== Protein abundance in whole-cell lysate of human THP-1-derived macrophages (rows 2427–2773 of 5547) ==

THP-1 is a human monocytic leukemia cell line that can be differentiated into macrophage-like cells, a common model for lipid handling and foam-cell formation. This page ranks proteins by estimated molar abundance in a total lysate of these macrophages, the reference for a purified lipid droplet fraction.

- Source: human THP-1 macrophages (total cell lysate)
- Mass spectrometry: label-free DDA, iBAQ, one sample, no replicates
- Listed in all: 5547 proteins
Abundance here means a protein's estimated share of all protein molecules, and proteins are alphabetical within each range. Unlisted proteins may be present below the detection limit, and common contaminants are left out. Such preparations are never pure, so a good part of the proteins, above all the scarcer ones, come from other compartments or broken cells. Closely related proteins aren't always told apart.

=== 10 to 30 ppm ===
symbol,protein_name,annotated_in
AAMP,Angio-associated migratory cell protein,cell membrane and cytoplasm
ABR,Active breakpoint cluster region-related protein,cell projection and dendritic spine
ACOT8,Acyl-coenzyme A thioesterase 8,peroxisome
ACSS2,"Acetyl-coenzyme A synthetase, cytoplasmic",cytoplasm and cytosol
ADAM10,Disintegrin and metalloproteinase domain-containing protein 10,cell membrane and Golgi
ADARB1,Double-stranded RNA-specific editase 1,nucleus and nucleolus
ADI1,Acireductone dioxygenase,cytoplasm and nucleus
ADO,2-aminoethanethiol dioxygenase,
AGFG1,Arf-GAP domain and FG repeat-containing protein 1,nucleus and cytoplasmic vesicle
AMPD2,AMP deaminase 2,
AP1S1,AP-1 complex subunit sigma-1A,Golgi and cytoplasmic vesicle membrane
APH1A,Gamma-secretase subunit APH-1A,endoplasmic reticulum and Golgi
ARFGAP2,ADP-ribosylation factor GTPase-activating protein 2,cytoplasm and Golgi
ARHGAP26,Rho GTPase-activating protein 26,endosome membrane and cytoplasm
ARIH1,E3 ubiquitin-protein ligase ARIH1,cytoplasm and nucleus
ARL2BP,ADP-ribosylation factor-like protein 2-binding protein,cytoplasm and mitochondrion
ARL6IP4,ADP-ribosylation factor-like protein 6-interacting protein 4,nucleus and nucleolus
ARPC1A,Actin-related protein 2/3 complex subunit 1A,cytoplasm and cytoskeleton
ARPP19,cAMP-regulated phosphoprotein 19,cytoplasm
ARSB,Arylsulfatase B,lysosome and cell surface
ASL,Argininosuccinate lyase,
ATAD1,Outer mitochondrial transmembrane helix translocase,mitochondrion and peroxisome
ATG5,Autophagy protein 5,cytoplasm and preautophagosomal structure membrane
AUP1,Lipid droplet-regulating VLDL assembly factor AUP1,endoplasmic reticulum and lipid droplet
BIN2,Bridging integrator 2,cytoplasm and cell projection
BOP1,Ribosome biogenesis protein BOP1,nucleus and nucleolus
BPNT2,"Golgi-resident adenosine 3',5'-bisphosphate 3'-phosphatase",Golgi
BTN2A1,Butyrophilin subfamily 2 member A1,membrane
BYSL,Bystin,cytoplasm and nucleus
CASP3,Caspase-3,cytoplasm
CC2D1B,Coiled-coil and C2 domain-containing protein 1B,nucleus
CCDC22,Coiled-coil domain-containing protein 22,endosome and cytoplasm
CCDC6,Coiled-coil domain-containing protein 6,cytoplasm and cytoskeleton
CCDC86,Coiled-coil domain-containing protein 86,nucleus and chromosome
CCDC93,Coiled-coil domain-containing protein 93,early endosome
CD180,CD180 antigen,cell membrane
CD320,CD320 antigen,cell membrane
CD74,HLA class II histocompatibility antigen gamma chain,cell membrane and endoplasmic reticulum
CD82,CD82 antigen,cell membrane and cytoplasmic vesicle
CD84,SLAM family member 5,cell membrane
CD99L2,CD99 antigen-like protein 2,cell membrane and cell junction
CDC123,Translation initiation factor eIF2 assembly protein,cytoplasm
CDK11B/CDK11A,Cyclin-dependent kinase 11B,cytoplasm and nucleus
CEPT1,Choline/ethanolaminephosphotransferase 1,endoplasmic reticulum and nucleus
CERS6,Ceramide synthase 6,endoplasmic reticulum
CERT1,Ceramide transfer protein,cytoplasm and Golgi
CHRAC1,Chromatin accessibility complex protein 1,nucleus
CIRBP,Cold-inducible RNA-binding protein,nucleus and nucleoplasm
CKS1B,Cyclin-dependent kinases regulatory subunit 1,
CLEC3B,Tetranectin,secreted
CLPB,Mitochondrial disaggregase,mitochondrion
COQ8A,"Atypical kinase COQ8A, mitochondrial",mitochondrion
COQ9,"Ubiquinone biosynthesis protein COQ9, mitochondrial",mitochondrion
CPOX,"Oxygen-dependent coproporphyrinogen-III oxidase, mitochondrial",mitochondrion
CPQ,Carboxypeptidase Q,endoplasmic reticulum and Golgi
CRABP2,Cellular retinoic acid-binding protein 2,cytoplasm and endoplasmic reticulum
CRK,Adapter molecule crk,cytoplasm and cell membrane
CSTF3,Cleavage stimulation factor subunit 3,nucleus
CTNNA1,Catenin alpha-1,cytoplasm and cytoskeleton
CTNND1,Catenin delta-1,cell junction and adherens junction
CUL3,Cullin-3,nucleus and Golgi
CUL5,Cullin-5,nucleus
DAGLB,Diacylglycerol lipase-beta,cell membrane
DCAF7,DDB1- and CUL4-associated factor 7,cytoplasm and nucleus
DERA,Deoxyribose-phosphate aldolase,cytoplasm and cytoplasmic granule
DERL1,Derlin-1,endoplasmic reticulum
DFFA,DNA fragmentation factor subunit alpha,cytoplasm
DHFR/DHFR2,Dihydrofolate reductase,mitochondrion and cytoplasm
DNAJB6,DnaJ homolog subfamily B member 6,cytoplasm and perinuclear region
DNAJC1,DnaJ homolog subfamily C member 1,endoplasmic reticulum and nucleus
DNAJC10,DnaJ homolog subfamily C member 10,endoplasmic reticulum
DNAJC9,DnaJ homolog subfamily C member 9,nucleus and cytoplasm
DOP1B,Protein DOP1B,early endosome membrane and Golgi
ECPAS,Proteasome adapter and scaffold protein ECM29,endoplasmic reticulum and endosome
EDC4,Enhancer of mRNA-decapping protein 4,cytoplasm and p-body
EEF1E1,Eukaryotic translation elongation factor 1 epsilon-1,cytoplasm and cytosol
EHHADH,Peroxisomal bifunctional enzyme,peroxisome
EMC1,ER membrane protein complex subunit 1,endoplasmic reticulum
EML2,Echinoderm microtubule-associated protein-like 2,cytoplasm and cytoskeleton
EPS15,Epidermal growth factor receptor substrate 15,cytoplasm and cell membrane
ERI3,ERI1 exoribonuclease 3,
EXOSC1,Exosome complex component CSL4,nucleus and nucleolus
EXOSC10,Exosome complex component 10,cytoplasm and nucleus
EXOSC2,Exosome complex component RRP4,cytoplasm and nucleus
EXOSC5,Exosome complex component RRP46,nucleus and nucleolus
F11R,Junctional adhesion molecule A,cell junction and tight junction
FAM107B,Protein FAM107B,
FAM50A,Protein FAM50A,nucleus
FAR1,Fatty acyl-CoA reductase 1,peroxisome
FHOD1,FH1/FH2 domain-containing protein 1,cytoplasm and cytoskeleton
FIP1L1,Pre-mRNA 3'-end-processing factor FIP1,nucleus
FOXRED1,FAD-dependent oxidoreductase domain-containing protein 1,mitochondrion
FTSJ3,pre-rRNA 2'-O-ribose RNA methyltransferase FTSJ3,nucleus and nucleolus
FXR1,RNA-binding protein FXR1,cytoplasm and cytoplasmic ribonucleoprotein granule
GABARAPL2,Gamma-aminobutyric acid receptor-associated protein-like 2,cytoplasmic vesicle and autophagosome
GALE,UDP-glucose 4-epimerase,
GALT,Galactose-1-phosphate uridylyltransferase,
GATAD2B,Transcriptional repressor p66-beta,nucleus and chromosome
GATD1,Glutamine amidotransferase-like class 1 domain-containing protein 1,secreted and early endosome
GCDH,"Glutaryl-CoA dehydrogenase, mitochondrial",mitochondrion
GEMIN5,Gem-associated protein 5,nucleus and nucleoplasm
GET4,Golgi to ER traffic protein 4 homolog,cytoplasm and cytosol
GGA1,ADP-ribosylation factor-binding protein GGA1,Golgi and endosome membrane
GIT2,ARF GTPase-activating protein GIT2,
GLIPR1,Glioma pathogenesis-related protein 1,membrane
GLTP,Glycolipid transfer protein,cytoplasm
GLUL,Glutamine synthetase,cytoplasm and cytosol
GLYR1,Cytokine-like nuclear factor N-PAC,nucleus and chromosome
GNA11,Guanine nucleotide-binding protein subunit alpha-11,cell membrane and cytoplasm
GNG12,Guanine nucleotide-binding protein G(I)/G(S)/G(O) subunit gamma-12,cell membrane
GNG7,Guanine nucleotide-binding protein G(I)/G(S)/G(O) subunit gamma-7,cell membrane
GNPNAT1,Glucosamine 6-phosphate N-acetyltransferase,Golgi and endosome membrane
GOPC,Golgi-associated PDZ and coiled-coil motif-containing protein,cytoplasm and Golgi
GOSR1,Golgi SNAP receptor complex member 1,Golgi
GPN1,GPN-loop GTPase 1,cytoplasm and nucleus
GPSM3,G-protein-signaling modulator 3,cytoplasm
GRK2,Beta-adrenergic receptor kinase 1,cytoplasm and cell membrane
GRSF1,G-rich sequence factor 1,mitochondrion and cytoplasm
GSK3B,Glycogen synthase kinase-3 beta,cytoplasm and nucleus
GTF2F2,General transcription factor IIF subunit 2,nucleus
H1-4,Histone H1.4,nucleus and chromosome
HARS2,"Histidine--tRNA ligase, mitochondrial",mitochondrion
HAX1,HCLS1-associated protein X-1,mitochondrion and endoplasmic reticulum
HCCS,Holocytochrome c-type synthase,mitochondrion and membrane
HDGFL2,Hepatoma-derived growth factor-related protein 2,nucleus and cytoplasm
HDHD3,Haloacid dehalogenase-like hydrolase domain-containing protein 3,
HINT3,Adenosine 5'-monophosphoramidase HINT3,cytoplasm and nucleus
HIRIP3,HIRA-interacting protein 3,nucleus
HOMER3,Homer protein homolog 3,cytoplasm and postsynaptic density
HS1BP3,HCLS1-binding protein 3,
HTRA2,"Serine protease HTRA2, mitochondrial",mitochondrion and endoplasmic reticulum
HYPK,Huntingtin-interacting protein K,nucleus and cytoplasm
IDE,Insulin-degrading enzyme,cytoplasm and cytosol
IKBKB,Inhibitor of nuclear factor kappa-B kinase subunit beta,cytoplasm and nucleus
IKBKG,NF-kappa-B essential modulator,cytoplasm and nucleus
ILVBL,2-hydroxyacyl-CoA lyase 2,endoplasmic reticulum
INIP,SOSS complex subunit C,nucleus
IRF3,Interferon regulatory factor 3,cytoplasm and nucleus
IRF5,Interferon regulatory factor 5,cytoplasm and nucleus
ITGA6,Integrin alpha-6,cell membrane
JAKMIP1,Janus kinase and microtubule interacting protein 1,
JPT2,Jupiter microtubule associated homolog 2,cytoplasm and nucleus
KPNA6,Importin subunit alpha-7,
KRAS,GTPase KRas,cell membrane and endomembrane system
LANCL1,Glutathione S-transferase LANCL1,cytoplasm and cell membrane
LANCL2,LanC-like protein 2,nucleus and cytoplasm
LGALS8,Galectin-8,cytoplasmic vesicle and cytoplasm
LIMA1,LIM domain and actin-binding protein 1,cytoplasm and cell junction
LMAN2L,VIP36-like protein,endoplasmic reticulum and Golgi
LMBRD1,Lysosomal cobalamin transport escort protein LMBD1,endoplasmic reticulum and lysosome
LPCAT1,Lysophosphatidylcholine acyltransferase 1,endoplasmic reticulum and Golgi
LSM14A,Protein LSM14 homolog A,cytoplasm and p-body
LYAR,Cell growth-regulating nucleolar protein,nucleus and nucleolus
MAFG,Transcription factor MafG,nucleus
MAK16,Protein MAK16 homolog,nucleus and nucleolus
MAN2C1,Alpha-mannosidase 2C1,cytoplasm
MAPK3,Mitogen-activated protein kinase 3,cytoplasm and nucleus
MAPKAPK3,MAP kinase-activated protein kinase 3,nucleus and cytoplasm
MARVELD1,MARVEL domain-containing protein 1,cell membrane and cytoplasm
MAVS,Mitochondrial antiviral-signaling protein,mitochondrion and peroxisome
MBP,Myelin basic protein,myelin membrane and nucleus
MCCC1,"Methylcrotonoyl-CoA carboxylase subunit alpha, mitochondrial",mitochondrion
MFF,Mitochondrial fission factor,mitochondrion and peroxisome
MFSD1,Lysosomal dipeptide transporter MFSD1,lysosome
MFSD12,Major facilitator superfamily domain-containing protein 12,melanosome membrane and lysosome
MICU2,"Calcium uptake protein 2, mitochondrial",mitochondrion
MMAB,Corrinoid adenosyltransferase MMAB,mitochondrion
MMUT,"Methylmalonyl-CoA mutase, mitochondrial",mitochondrion and cytoplasm
MOB2,MOB kinase activator 2,nucleus and cytoplasm
MPG,DNA-3-methyladenine glycosylase,cytoplasm and mitochondrion
MPP1,55 kDa erythrocyte membrane protein,cell membrane and cell projection
MPST,3-mercaptopyruvate sulfurtransferase,cytoplasm and mitochondrion
MRE11,Double-strand break repair protein MRE11,nucleus and chromosome
MRPL11,Large ribosomal subunit protein uL11m,mitochondrion
MRPL19,Large ribosomal subunit protein bL19m,mitochondrion
MRPL30,Large ribosomal subunit protein uL30m,mitochondrion
MRPL39,Large ribosomal subunit protein mL39,mitochondrion
MRPL46,Large ribosomal subunit protein mL46,mitochondrion
MRPL50,Large ribosomal subunit protein mL50,mitochondrion
MRPL53,Large ribosomal subunit protein mL53,mitochondrion
MRPL55,Large ribosomal subunit protein mL55,mitochondrion
MRPS10,Small ribosomal subunit protein uS10m,mitochondrion
MRPS17,Small ribosomal subunit protein uS17m,mitochondrion
MRPS21,Small ribosomal subunit protein bS21m,mitochondrion
MRPS22,Small ribosomal subunit protein mS22,mitochondrion
MRPS23,Small ribosomal subunit protein mS23,mitochondrion
MRPS35,Small ribosomal subunit protein mS35,mitochondrion
MRRF,"Ribosome-recycling factor, mitochondrial",mitochondrion
MVK,Mevalonate kinase,cytoplasm and peroxisome
MYH14,Myosin-14,
MYL9,Myosin regulatory light polypeptide 9,cytoplasm and cytoskeleton
NAXD,ATP-dependent (S)-NAD(P)H-hydrate dehydratase,mitochondrion
NCEH1,Neutral cholesterol ester hydrolase 1,cell membrane and microsome
NCOA5,Nuclear receptor coactivator 5,nucleus
NDUFA11,NADH dehydrogenase [ubiquinone] 1 alpha subcomplex subunit 11,mitochondrion
NDUFAF4,NADH dehydrogenase [ubiquinone] 1 alpha subcomplex assembly factor 4,mitochondrion and membrane
NDUFS7,"NADH dehydrogenase [ubiquinone] iron-sulfur protein 7, mitochondrial",mitochondrion
NDUFS8,"NADH dehydrogenase [ubiquinone] iron-sulfur protein 8, mitochondrial",mitochondrion
NDUFV2,"NADH dehydrogenase [ubiquinone] flavoprotein 2, mitochondrial",mitochondrion
NEK7,Serine/threonine-protein kinase Nek7,nucleus and cytoplasm
NGDN,Neuroguidin,nucleus and nucleolus
NHLRC2,NHL repeat-containing protein 2,cytoplasm and cytosol
NMD3,60S ribosomal export protein NMD3,cytoplasm and nucleus
NOC3L,Nucleolar complex protein 3 homolog,nucleus and nucleolus
NOL7,U3 small nucleolar RNA-associated protein NOL7,nucleus and nucleolus
NSA2,Ribosome biogenesis protein NSA2 homolog,nucleus and nucleolus
NT5DC1,5'-nucleotidase domain-containing protein 1,
NTMT1,N-terminal Xaa-Pro-Lys N-methyltransferase 1,nucleus
NTPCR,Cancer-related nucleoside-triphosphatase,
NUBP1,Cytosolic Fe-S cluster assembly factor NUBP1,cytoplasm and nucleus
NUDCD1,NudC domain-containing protein 1,cytoplasm and nucleus
NUDT14,Uridine diphosphate glucose pyrophosphatase NUDT14,cytoplasm
NUDT18,8-oxo-dGDP phosphatase NUDT18,
NUMA1,Nuclear mitotic apparatus protein 1,nucleus and nucleoplasm
NUP160,Nuclear pore complex protein Nup160,nucleus and nuclear pore complex
NUP205,Nuclear pore complex protein Nup205,nucleus and nuclear pore complex
NUP35,Nucleoporin NUP35,nucleus and nuclear pore complex
NUP37,Nucleoporin Nup37,chromosome and centromere
OSBPL8,Oxysterol-binding protein-related protein 8,endoplasmic reticulum and nucleus
OTULINL,Inactive ubiquitin thioesterase OTULINL,cytoplasm and endoplasmic reticulum
PDCD11,Protein RRP5 homolog,nucleus and nucleolus
PDCL3,Phosducin-like protein 3,cytoplasm and perinuclear region
PDPR,"Pyruvate dehydrogenase phosphatase regulatory subunit, mitochondrial",mitochondrion
PFKM,"ATP-dependent 6-phosphofructokinase, muscle type",cytoplasm
PGM1,Phosphoglucomutase-1,cytoplasm
PGM3,Phosphoacetylglucosamine mutase,
PIGS,GPI-anchor transamidase component PIGS,endoplasmic reticulum
PIK3R1,Phosphatidylinositol 3-kinase regulatory subunit alpha,
PIP4K2C,Phosphatidylinositol 5-phosphate 4-kinase type-2 gamma,endoplasmic reticulum and cytoplasm
PIR,Pirin,nucleus and cytoplasm
PLP2,Proteolipid protein 2,membrane
PLXNB2,Plexin-B2,cell membrane
POLDIP2,Polymerase delta-interacting protein 2,mitochondrion and nucleus
POLR2J/POLR2J3/POLR2J2,DNA-directed RNA polymerase II subunit RPB11-a,nucleus
POP1,Ribonucleases P/MRP protein subunit POP1,nucleus and nucleolus
PPM1A,Protein phosphatase 1A,nucleus and cytoplasm
PPME1,Protein phosphatase methylesterase 1,
PPP1CC,Serine/threonine-protein phosphatase PP1-gamma catalytic subunit,cytoplasm and nucleus
PPP1R11,E3 ubiquitin-protein ligase PPP1R11,
PPP2CA,Serine/threonine-protein phosphatase 2A catalytic subunit alpha isoform,cytoplasm and nucleus
PPP6R3,Serine/threonine-protein phosphatase 6 regulatory subunit 3,cytoplasm and nucleus
PRPF38B,Pre-mRNA-splicing factor 38B,nucleus
PRPF6,Pre-mRNA-processing factor 6,nucleus and nucleoplasm
PRPSAP1,Phosphoribosyl pyrophosphate synthase-associated protein 1,
PRRC2C,Protein PRRC2C,cytoplasm and stress granule
PSEN1,Presenilin-1,endoplasmic reticulum and Golgi
PSMB5,Proteasome subunit beta type-5,cytoplasm and nucleus
PTCD1,"Pentatricopeptide repeat-containing protein 1, mitochondrial",mitochondrion
PTPRJ,Receptor-type tyrosine-protein phosphatase eta,cell membrane and cell projection
PTTG2/PTTG1,Securin-2,cytoplasm and nucleus
PUM3,Pumilio homolog 3,nucleus and nucleolus
RAB29,Ras-related protein Rab-7L1,cell membrane and cytoplasm
RAB9A,Ras-related protein Rab-9A,cell membrane and endoplasmic reticulum
RABGAP1L,Rab GTPase-activating protein 1-like,cytoplasmic vesicle and early endosome
RABL3,Rab-like protein 3,
RAD50,DNA repair protein RAD50,nucleus and chromosome
RANBP2,E3 SUMO-protein ligase RanBP2,nucleus and nuclear pore complex
RBM22,Pre-mRNA-splicing factor RBM22,nucleus and cytoplasm
RBM42,RNA-binding protein 42,nucleus and cytoplasm
RBPJ,Recombining binding protein suppressor of hairless,nucleus and cytoplasm
RNF181,E3 ubiquitin-protein ligase RNF181,
ROCK2,Rho-associated protein kinase 2,cytoplasm and cell membrane
RPL37,Large ribosomal subunit protein eL37,cytoplasm
RPP30,Ribonuclease P protein subunit p30,nucleus and nucleolus
SARS2,"Serine--tRNA ligase, mitochondrial",mitochondrion
SCIN,Scinderin,cytoplasm and cytoskeleton
SCO2,"Protein SCO2 homolog, mitochondrial",mitochondrion
SCYL1,N-terminal kinase-like protein,cytoplasm and cytoskeleton
SDF4,45 kDa calcium-binding protein,Golgi and cytoplasm
SDHC,"Succinate dehydrogenase cytochrome b560 subunit, mitochondrial",mitochondrion
SEL1L,Protein sel-1 homolog 1,endoplasmic reticulum
SHC1,SHC-transforming protein 1,cytoplasm and cell junction
SHTN1,Shootin-1,perikaryon and cell projection
SLAIN2,SLAIN motif-containing protein 2,cytoplasm and cytoskeleton
SLC25A19,Mitochondrial thiamine pyrophosphate carrier,mitochondrion
SLC25A25,Mitochondrial adenyl nucleotide antiporter SLC25A25,mitochondrion
SLC27A4,Long-chain fatty acid transport protein 4,endoplasmic reticulum
SLC35F6,Solute carrier family 35 member F6,mitochondrion and lysosome
SLK,STE20-like serine/threonine-protein kinase,cytoplasm
SMARCC2,SWI/SNF complex subunit SMARCC2,nucleus
SMC3,Structural maintenance of chromosomes protein 3,nucleus and chromosome
SNAP29,Synaptosomal-associated protein 29,cytoplasm and Golgi
SNAPIN,SNARE-associated protein Snapin,membrane and cytoplasm
SNW1,SNW domain-containing protein 1,nucleus
SON,Protein SON,nucleus
SPNS1,Protein spinster homolog 1,lysosome and mitochondrion
SPTAN1,"Spectrin alpha chain, non-erythrocytic 1",cytoplasm and cytoskeleton
SREK1,Splicing regulatory glutamine/lysine-rich protein 1,nucleus
SRPK1,SRSF protein kinase 1,cytoplasm and nucleus
SRRM2,Serine/arginine repetitive matrix protein 2,nucleus
SSNA1,Microtubule nucleation factor SSNA1,nucleus and cytoplasm
SSU72,RNA polymerase II subunit A C-terminal domain phosphatase SSU72,nucleus and cytoplasm
STAU1,Double-stranded RNA-binding protein Staufen homolog 1,cytoplasm and rough endoplasmic reticulum
STRN,Striatin,cytoplasm and membrane
TBC1D13,TBC1 domain family member 13,membrane and cytoplasm
TBCD,Tubulin-specific chaperone D,cell junction and tight junction
TBK1,Serine/threonine-protein kinase TBK1,cytoplasm
THEM6,Protein THEM6,secreted
THYN1,Thymocyte nuclear protein 1,nucleus
TKFC,Triokinase/FMN cyclase,
TMED1,Transmembrane emp24 domain-containing protein 1,cell membrane and endoplasmic reticulum
TMEM106A,Transmembrane protein 106A,cell membrane
TMEM30A,Cell cycle control protein 50A,membrane and cell membrane
TMEM35B,Transmembrane protein 35B,membrane
TMEM53,Transmembrane protein 53,nucleus
TNFAIP8L2,Tumor necrosis factor alpha-induced protein 8-like protein 2,cytoplasm and nucleus
TNPO3,Transportin-3,nucleus and cytoplasm
TOP2B,DNA topoisomerase 2-beta,nucleus and nucleolus
TPM1,Tropomyosin 1,
TRAF6,TNF receptor-associated factor 6,cytoplasm and cell cortex
TRAPPC2L,Trafficking protein particle complex subunit 2-like protein,cytoplasm and perinuclear region
TRAPPC6B,Trafficking protein particle complex subunit 6B,Golgi and endoplasmic reticulum
TRIP6,Thyroid receptor-interacting protein 6,cytoplasm and cytoskeleton
TSSC4,U5 small nuclear ribonucleoprotein TSSC4,nucleus and cytoplasm
TTC38,Tetratricopeptide repeat protein 38,
TTYH3,Protein tweety homolog 3,cell membrane
TXNDC9,Thioredoxin domain-containing protein 9,cytoplasm and nucleus
UBE4A,Ubiquitin conjugation factor E4 A,cytoplasm
UBQLN4,Ubiquilin-4,nucleus and cytoplasm
UBTF,Nucleolar transcription factor 1,nucleus and nucleolus
USP15,Ubiquitin carboxyl-terminal hydrolase 15,cytoplasm and nucleus
USP4,Ubiquitin carboxyl-terminal hydrolase 4,cytoplasm and nucleus
USP9X,Ubiquitin carboxyl-terminal hydrolase 9X,cytoplasm and cytosol
UXS1,UDP-glucuronic acid decarboxylase 1,Golgi
VAV3,Guanine nucleotide exchange factor VAV3,
VPS11,Vacuolar protein sorting-associated protein 11 homolog,endosome and late endosome membrane
VPS13C,Intermembrane lipid transfer protein VPS13C,mitochondrion and lipid droplet
VPS18,Vacuolar protein sorting-associated protein 18 homolog,late endosome membrane and lysosome
VPS33A,Vacuolar protein sorting-associated protein 33A,cytoplasmic vesicle and late endosome membrane
VPS33B,Vacuolar protein sorting-associated protein 33B,late endosome membrane and lysosome
VPS35L,VPS35 endosomal protein-sorting factor-like,membrane and endosome
VPS45,Vacuolar protein sorting-associated protein 45,Golgi and endosome membrane
VPS52,Vacuolar protein sorting-associated protein 52 homolog,Golgi and endosome membrane
VRK1,Serine/threonine-protein kinase VRK1,nucleus and cytoplasm
WASH3P/WASH2P,Putative WAS protein family homolog 3,early endosome and early endosome membrane
WASHC4,WASH complex subunit 4,early endosome
WASHC5,WASH complex subunit 5,cytoplasm and cytosol
WBP11,WW domain-binding protein 11,nucleus and cytoplasm
XRCC1,DNA repair protein XRCC1,nucleus and chromosome
XRCC4,DNA repair protein XRCC4,nucleus and chromosome
YARS2,"Tyrosine--tRNA ligase, mitochondrial",mitochondrion
YIPF6,Protein YIPF6,Golgi
YPEL5,Protein yippee-like 5,nucleus and cytoplasm
YY1,Transcriptional repressor protein YY1,nucleus
ZFR,Zinc finger RNA-binding protein,nucleus and cytoplasm
ZNF706,Zinc finger protein 706,cytoplasm and nucleus
ZRANB2,Zinc finger Ran-binding domain-containing protein 2,nucleus